Os04g0348300, Os04g0348300 protein, Oryza sativa [A0A0P0W9C3]

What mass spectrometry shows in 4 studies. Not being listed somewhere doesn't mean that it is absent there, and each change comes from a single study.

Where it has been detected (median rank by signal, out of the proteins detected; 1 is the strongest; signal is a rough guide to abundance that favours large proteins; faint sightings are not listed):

- leaf [rank 1800 of 7500 (3 studies, 1400 to 2800)]
- shoot [rank 2200 of 4300 (1 study)]
- shoot (Oryza sativa with Rhizoctonia solani) [rank 2300 of 4300 (1 study)]
- seed [rank 2900 of 6000 (1 study)]